Title: COX2, Cytochrome c oxidase subunit 2, Mesocricetus auratus

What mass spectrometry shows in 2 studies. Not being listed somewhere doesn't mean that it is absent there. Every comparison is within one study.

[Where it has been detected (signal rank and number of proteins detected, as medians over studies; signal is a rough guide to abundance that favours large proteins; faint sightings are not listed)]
- inferior colliculus — #130 of 5000 (1 study)
- BHK-21 cells — #1100 of 7000 (1 study)

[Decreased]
- 4 °C cold exposure vs 37 °C, in hamster BHK-21 fibroblast cells: 1.3x (n=4)